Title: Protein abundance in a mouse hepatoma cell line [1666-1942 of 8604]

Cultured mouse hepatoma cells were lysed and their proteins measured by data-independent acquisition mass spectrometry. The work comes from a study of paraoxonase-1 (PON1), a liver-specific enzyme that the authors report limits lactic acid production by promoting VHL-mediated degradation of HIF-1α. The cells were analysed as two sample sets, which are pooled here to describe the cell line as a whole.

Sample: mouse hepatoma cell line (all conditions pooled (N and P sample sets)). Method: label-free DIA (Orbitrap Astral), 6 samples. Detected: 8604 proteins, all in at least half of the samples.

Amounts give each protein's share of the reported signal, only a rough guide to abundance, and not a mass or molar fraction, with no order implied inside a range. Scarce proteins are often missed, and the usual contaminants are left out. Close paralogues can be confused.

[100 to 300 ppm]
gene	accession	name
Acaa1a	Q921H8	3-ketoacyl-CoA thiolase A, peroxisomal
Alg5	Q9DB25	Dolichyl-phosphate beta-glucosyltransferase
Bet1l	O35153	BET1-like protein
Cat	P24270	Catalase
Cpsf6	Q6NVF9	Cleavage and polyadenylation specificity factor subunit 6
Eml1	Q05BC3	Echinoderm microtubule-associated protein-like 1
Esyt1	Q3U7R1	Extended synaptotagmin-1
Fastkd2	Q922E6	FAST kinase domain-containing protein 2, mitochondrial
Gpd1l	Q3ULJ0	Glycerol-3-phosphate dehydrogenase 1-like protein
Gpx8	Q9D7B7	Probable glutathione peroxidase 8
Mov10	P23249	Putative helicase MOV-10
Myh4	Q5SX39	Myosin-4
Nedd8	P29595	Ubiquitin-like protein NEDD8
Nol10	Q5RJG1	Nucleolar protein 10
P4ha2	Q60716	Prolyl 4-hydroxylase subunit alpha-2
Pawr	Q925B0	PRKC apoptosis WT1 regulator protein
Plbd2	Q3TCN2	Putative phospholipase B-like 2
Poglut2	Q9JHP7	Protein O-glucosyltransferase 2
Polr2a	P08775	DNA-directed RNA polymerase II subunit RPB1
Ppp1r12b	Q8BG95	Protein phosphatase 1 regulatory subunit 12B
Ppp2cb	P62715	Serine/threonine-protein phosphatase 2A catalytic subunit beta isoform
Q8C3W1	Q8C3W1	Uncharacterized protein C1orf198 homolog
Sec24b	Q80ZX0	Sec24 related gene family, member B (S. cerevisiae)
Sh3gl1	Q62419	Endophilin-A2
Stom	P54116	Stomatin
Strn3	Q9ERG2	Striatin-3
Tsn	Q62348	Translin

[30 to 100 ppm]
gene_name	accession	protein_name
Aatf	Q9JKX4	Protein AATF
Abcg2	Q7TMS5	Broad substrate specificity ATP-binding cassette transporter ABCG2
Acbd3	Q8BMP6	Golgi resident protein GCP60
Aco1	P28271	Cytoplasmic aconitate hydratase
Add1	Q9QYC0	Alpha-adducin
Agpat2	Q8K3K7	1-acyl-sn-glycerol-3-phosphate acyltransferase beta
Aimp2	Q8R010	Aminoacyl tRNA synthase complex-interacting multifunctional protein 2
Anln	Q8K298	Anillin
Anxa11	P97384	Annexin A11
Anxa7	Q07076	Annexin A7
Arhgap22	Q8BL80	Rho GTPase-activating protein 22
Arid1a	A2BH40	AT-rich interactive domain-containing protein 1A
Arl2	Q9D0J4	ADP-ribosylation factor-like protein 2
Arpin	Q9D0A3	Arpin
Arpp19	P56212	cAMP-regulated phosphoprotein 19
Atxn2l	Q7TQH0	Ataxin-2-like protein
Baiap2	Q8BKX1	BAR/IMD domain-containing adapter protein 2
Bckdha	P50136	2-oxoisovalerate dehydrogenase subunit alpha, mitochondrial
Bckdhb	Q6P3A8	2-oxoisovalerate dehydrogenase subunit beta, mitochondrial
Bcs1l	Q9CZP5	Mitochondrial chaperone BCS1
Bola1	Q9D8S9	BolA-like protein 1
Brd4	Q9ESU6	Bromodomain-containing protein 4
Camk2d	Q6PHZ2	Calcium/calmodulin-dependent protein kinase type II subunit delta
Cd14	P10810	Monocyte differentiation antigen CD14
Cd81	P35762	CD81 antigen
Cenpv	Q9CXS4	Centromere protein V
Ces2g	E9PV38	Carboxylic ester hydrolase
Champ1	Q8K327	Chromosome alignment-maintaining phosphoprotein 1
Chmp5	Q9D7S9	Charged multivesicular body protein 5
Chmp6	P0C0A3	Charged multivesicular body protein 6
Ciz1	A2AN61	CDKN1A interacting zinc finger protein 1
Clcn5	Q9WVD4	H(+)/Cl(-) exchange transporter 5
Clic4	Q9QYB1	Chloride intracellular channel protein 4
Clns1a	Q61189	Methylosome subunit pICln
Clptm1	Q8VBZ3	Putative lipid scramblase CLPTM1
Cmc1	Q9CPZ8	COX assembly mitochondrial protein homolog
Cnot2	Q8C5L3	CCR4-NOT transcription complex subunit 2
Col4a2	P08122	Collagen alpha-2(IV) chain
Cops2	P61202	COP9 signalosome complex subunit 2
Cops4	O88544	COP9 signalosome complex subunit 4
Cpt1a	P97742	Carnitine O-palmitoyltransferase 1, liver isoform
Cpt2	P52825	Carnitine O-palmitoyltransferase 2, mitochondrial
Cr1l	Q64735	Complement component receptor 1-like protein
Csnk1a1	Q8BK63	Casein kinase I isoform alpha
Cstb	Q62426	Cystatin-B
Cstf1	Q99LC2	Cleavage stimulation factor subunit 1
Cstf3	Q99LI7	Cleavage stimulation factor subunit 3
Cux1	P53564	Homeobox protein cut-like 1
Dars2	Q8BIP0	Aspartate--tRNA ligase, mitochondrial
Dctn1	O08788	Dynactin subunit 1
Ddt	O35215	D-dopachrome decarboxylase
Ddx19a	Q61655	ATP-dependent RNA helicase DDX19A
Ddx6	P54823	Probable ATP-dependent RNA helicase DDX6
Dhx37	Q6NZL1	RNA helicase
Dido1	Q8C9B9	Death-inducer obliterator 1
Dnaja1	P63037	DnaJ homolog subfamily A member 1
Dnaja2	Q9QYJ0	DnaJ homolog subfamily A member 2
Dnajb4	Q9D832	DnaJ homolog subfamily B member 4
Dnajc1	Q61712	DnaJ homolog subfamily C member 1
Dnajc10	Q9DC23	DnaJ homolog subfamily C member 10
Dnajc2	P54103	DnaJ homolog subfamily C member 2
Dnm1l	Q8K1M6	Dynamin-1-like protein
Dock7	Q8R1A4	Dedicator of cytokinesis protein 7
Dpf2	Q61103	Zinc finger protein ubi-d4
Drg1	P32233	Developmentally-regulated GTP-binding protein 1
Dsg2	O55111	Desmoglein-2
Dync1li1	Q8R1Q8	Cytoplasmic dynein 1 light intermediate chain 1
Dync1li2	Q6PDL0	Cytoplasmic dynein 1 light intermediate chain 2
Ehd4	Q9EQP2	EH domain-containing protein 4
Eif3m	Q99JX4	Eukaryotic translation initiation factor 3 subunit M
Epb41l1	Q9Z2H5	Band 4.1-like protein 1
Eps15l1	Q60902	Epidermal growth factor receptor substrate 15-like 1
Exosc7	Q9D0M0	Exosome complex exonuclease RRP42
Exosc8	Q9D753	Exosome complex component RRP43
Fam210a	Q8BGY7	Protein FAM210A
Fen1	P39749	Flap endonuclease 1
Fmnl2	A2APV2	Formin-like protein 2
gag-pol	Q1W5W7	Putative gag-pol protein
Gba1	P17439	Lysosomal acid glucosylceramidase
Gclm	O09172	Glutamate--cysteine ligase regulatory subunit
Gcn1	E9PVA8	Stalled ribosome sensor GCN1
Gcsh	Q91WK5	Glycine cleavage system H protein, mitochondrial
Gja1	P23242	Gap junction alpha-1 protein
Gna11	P21278	Guanine nucleotide-binding protein subunit alpha-11
Gng12	Q9DAS9	Guanine nucleotide-binding protein G(I)/G(S)/G(O) subunit gamma-12
Gns	Q8BFR4	N-acetylglucosamine-6-sulfatase
Golga2	Q921M4	Golgin subfamily A member 2
Gpi	P06745	Glucose-6-phosphate isomerase
Gtf2f1	Q3THK3	General transcription factor IIF subunit 1
Gusb	P12265	Beta-glucuronidase
Hax1	O35387	HCLS1-associated protein X-1
Hdgfl2	Q3UMU9	Hepatoma-derived growth factor-related protein 2
Hibch	Q8QZS1	3-hydroxyisobutyryl-CoA hydrolase, mitochondrial
Ifitm3	Q9CQW9	Interferon-induced transmembrane protein 3
Ikbip	Q9DBZ1	Inhibitor of nuclear factor kappa-B kinase-interacting protein
Ilvbl	Q8BU33	2-hydroxyacyl-CoA lyase 2
Imp4	Q8VHZ7	U3 small nucleolar ribonucleoprotein protein IMP4
Inf2	Q0GNC1	Inverted formin-2
Ist1	Q9CX00	IST1 homolog
Itpa	Q9D892	Inosine triphosphate pyrophosphatase
Jagn1	Q5XKN4	Protein jagunal homolog 1
Kpna6	O35345	Importin subunit alpha-7
Lactb2	Q99KR3	Endoribonuclease LACTB2
Lemd3	Q9WU40	Inner nuclear membrane protein Man1
Lgals3bp	Q07797	Galectin-3-binding protein
Lifr	P42703	Leukemia inhibitory factor receptor
Lig3	P97386	DNA ligase 3
Lpp	Q8BFW7	Lipoma-preferred partner homolog
Lrrc47	Q505F5	Leucine-rich repeat-containing protein 47
Lrrfip1	Q3UZ39	Leucine-rich repeat flightless-interacting protein 1
Lsm8	Q6ZWM4	U6 snRNA-associated Sm-like protein LSm8
Lsr	Q99KG5	Lipolysis-stimulated lipoprotein receptor
Luc7l	Q9CYI4	Putative RNA-binding protein Luc7-like 1
M6pr	P24668	Cation-dependent mannose-6-phosphate receptor
Mafg	O54790	Transcription factor MafG
Malsu1	Q9CWV0	Mitochondrial assembly of ribosomal large subunit protein 1
Man2a1	P27046	Alpha-mannosidase 2
Map1s	Q8C052	Microtubule-associated protein 1S
Mapk1	P63085	Mitogen-activated protein kinase 1
Mcu	Q3UMR5	Calcium uniporter protein, mitochondrial
Mdn1	A2ANY6	Midasin
Mdp1	Q9D967	Magnesium-dependent phosphatase 1
Me2	Q99KE1	NAD-dependent malic enzyme, mitochondrial
Memo1	Q91VH6	Protein MEMO1
Mff	Q6PCP5	Mitochondrial fission factor
Mindy1	Q76LS9	Ubiquitin carboxyl-terminal hydrolase MINDY-1
Mink1	Q9JM52	Misshapen-like kinase 1
Mki67	E9PVX6	Proliferation marker protein Ki-67
Mllt1	Q8CJ76	Leukemia-associated protein MLLT1
Mpp1	P70290	55 kDa erythrocyte membrane protein
Mrpl33	Q9CQP0	Large ribosomal subunit protein bL33m
Mrpl47	Q8K2Y7	Large ribosomal subunit protein uL29m
Mrpl53	Q9D1H8	Large ribosomal subunit protein mL53
Mrps2	Q924T2	Small ribosomal subunit protein uS2m
Mrps31	Q61733	Small ribosomal subunit protein mS31
Mrps33	Q9D2R8	Small ribosomal subunit protein mS33
Msh6	P54276	DNA mismatch repair protein Msh6
Mta2	Q9R190	Metastasis-associated protein MTA2
Mtx1	P47802	Metaxin-1
Myo1b	P46735	Unconventional myosin-Ib
Napg	Q9CWZ7	Gamma-soluble NSF attachment protein
Nasp	Q99MD9	Nuclear autoantigenic sperm protein
Ndufaf7	Q9CWG8	Protein arginine methyltransferase NDUFAF7, mitochondrial
Ndufb8	Q9D6J5	NADH dehydrogenase [ubiquinone] 1 beta subcomplex subunit 8, mitochondrial
Ndufs7	Q9DC70	NADH dehydrogenase [ubiquinone] iron-sulfur protein 7, mitochondrial
Nedd4	P46935	E3 ubiquitin-protein ligase NEDD4
Ngrn	Q99KS2	Neugrin
Niban2	Q8R1F1	Protein Niban 2
Nifk	Q91VE6	MKI67 FHA domain-interacting nucleolar phosphoprotein
Nip7	Q9CXK8	60S ribosome subunit biogenesis protein NIP7 homolog
Nipsnap2	O55126	Protein NipSnap homolog 2
Noc2l	Q9WV70	Nucleolar complex protein 2 homolog
Npepl1	Q6NSR8	Probable aminopeptidase NPEPL1
Nrf1	Q9WU00	Nuclear respiratory factor 1
Nudt5	Q9JKX6	ADP-sugar pyrophosphatase
Nup35	Q8R4R6	Nucleoporin NUP35
Nup58	Q8R332	Nucleoporin p58/p45
Ovca2	Q9D7E3	Esterase OVCA2
Paip1	Q8VE62	Polyadenylate-binding protein-interacting protein 1
Pcca	Q91ZA3	Propionyl-CoA carboxylase alpha chain, mitochondrial
Pcdh1	F7BJK1	Protocadherin 1
Pcolce	Q61398	Procollagen C-endopeptidase enhancer 1
Pcyox1l	Q8C7K6	Prenylcysteine oxidase 1-like
Pip4p2	Q9CZX7	Type 2 phosphatidylinositol 4,5-bisphosphate 4-phosphatase
Plcd3	Q8K2J0	1-phosphatidylinositol 4,5-bisphosphate phosphodiesterase delta-3
Plekha6	Q7TQG1	Pleckstrin homology domain-containing family A member 6
Plekha7	Q3UIL6	Pleckstrin homology domain-containing family A member 7
Plpbp	Q9Z2Y8	Pyridoxal phosphate homeostasis protein
Polr2b	Q8CFI7	DNA-directed RNA polymerase II subunit RPB2
Ppp2r2a	Q6P1F6	Serine/threonine-protein phosphatase 2A 55 kDa regulatory subunit B alpha isoform
Prkcd	P28867	Protein kinase C delta type
Prpf38a	Q4FK66	Pre-mRNA-splicing factor 38A
Prpf38b	Q80SY5	Pre-mRNA-splicing factor 38B
Prrc2a	Q7TSC1	Protein PRRC2A
Psma2	P49722	Proteasome subunit alpha type-2
Psmd13	Q9WVJ2	26S proteasome non-ATPase regulatory subunit 13
Psmd5	Q8BJY1	26S proteasome non-ATPase regulatory subunit 5
Psmd9	Q9CR00	26S proteasome non-ATPase regulatory subunit 9
Ptges2	Q8BWM0	Prostaglandin E synthase 2
Ptgs1	P22437	Prostaglandin G/H synthase 1
Pum3	Q8BKS9	Pumilio homolog 3
Rab11fip1	Q9D620	Rab11 family-interacting protein 1
Rad50	P70388	DNA repair protein RAD50
Ranbp1	P34022	Ran-specific GTPase-activating protein
Rbm26	Q6NZN0	RNA-binding protein 26
Rbmxl1	Q91VM5	RNA binding motif protein, X-linked-like-1
Retreg3	Q9CQV4	Reticulophagy regulator 3
Rpl27	P61358	Large ribosomal subunit protein eL27
Rps17	P63276	Small ribosomal subunit protein eS17
Rrp1	P56183	Ribosomal RNA processing protein 1 homolog A
S100a11	P50543	Protein S100-A11
Sbds	P70122	Ribosome maturation protein SBDS
Scaf8	Q6DID3	SR-related and CTD-associated factor 8
Scamp3	O35609	Secretory carrier-associated membrane protein 3
Sec31a	Q3UPL0	Protein transport protein Sec31A
Sec62	Q8BU14	Translocation protein SEC62
Seh1l	Q8R2U0	Nucleoporin SEH1
Sh3bp4	Q921I6	SH3 domain-binding protein 4
Sh3glb2	Q8R3V5	Endophilin-B2
Shc1	P98083	SHC-transforming protein 1
Sigirr	Q9JLZ8	Single Ig IL-1-related receptor
Skt	A2AQ25	Sickle tail protein
Slc25a22	Q9D6M3	Mitochondrial glutamate carrier 1
Slc2a1	P17809	Solute carrier family 2, facilitated glucose transporter member 1
Slmap	Q3URD3	Sarcolemmal membrane-associated protein
Smarcb1	Q9Z0H3	SWI/SNF-related matrix-associated actin-dependent regulator of chromatin subfamily B member 1
Smc2	Q8CG48	Structural maintenance of chromosomes protein 2
Srp14	P16254	Signal recognition particle 14 kDa protein
Srprb	P47758	Signal recognition particle receptor subunit beta
Ssu72	Q9CY97	RNA polymerase II subunit A C-terminal domain phosphatase SSU72
Stam2	O88811	Signal transducing adapter molecule 2
Stat5a	P42230	Signal transducer and activator of transcription 5A
Stim1	P70302	Stromal interaction molecule 1
Stx12	Q9ER00	Syntaxin-12
Sub1	P11031	Activated RNA polymerase II transcriptional coactivator p15
Supt4h1a/Supt4h1b	P63271	Transcription elongation factor SPT4-A
Taf9	Q8VI33	Transcription initiation factor TFIID subunit 9
Taok3	Q8BYC6	Serine/threonine-protein kinase TAO3
Tbl3	Q8C4J7	Transducin beta-like protein 3
Tcirg1	Q91W06	V-type proton ATPase subunit a
Thoc7	Q7TMY4	THO complex subunit 7 homolog
Thumpd1	Q99J36	THUMP domain-containing protein 1
Timm22	Q9CQ85	Mitochondrial import inner membrane translocase subunit Tim22
Tmem109	Q3UBX0	Voltage-gated monoatomic cation channel TMEM109
Tmem19	Q91W52	Transmembrane protein 19
Tmem33	Q9CR67	Transmembrane protein 33
Tmem63b	Q3TWI9	Mechanosensitive cation channel TMEM63B
Tmem65	Q4VAE3	Transmembrane protein 65
Tomm22	Q9CPQ3	Mitochondrial import receptor subunit TOM22 homolog
Tor3a	Q9ER38	Torsin-3A
Triap1	Q9D8Z2	TP53-regulated inhibitor of apoptosis 1
Triobp	Q99KW3	TRIO and F-actin-binding protein
Tspo	P50637	Translocator protein
Ttc1	Q91Z38	Tetratricopeptide repeat protein 1
Ttc3	O88196	E3 ubiquitin-protein ligase TTC3
Twf1	Q91YR1	Twinfilin-1
Txlna	Q6PAM1	Alpha-taxilin
Ube3a	O08759	Ubiquitin-protein ligase E3A
Ubqln2	Q9QZM0	Ubiquilin-2
Umps	P13439	Uridine 5'-monophosphate synthase
Uqcrh	P99028	Cytochrome b-c1 complex subunit 6, mitochondrial
Usp39	Q3TIX9	Ubiquitin carboxyl-terminal hydrolase 39
Vasp	P70460	Vasodilator-stimulated phosphoprotein
Vps25	Q9CQ80	Vacuolar protein-sorting-associated protein 25
Vps4b	P46467	Vacuolar protein sorting-associated protein 4B
Wasf2	Q8BH43	Actin-binding protein WASF2
Washc2	Q6PGL7	WASH complex subunit 2
Wdr46	Q9Z0H1	WD repeat-containing protein 46
Yipf4	Q8C407	Protein YIPF4
Znf622	Q91VY9	Cytoplasmic 60S subunit biogenesis factor ZNF622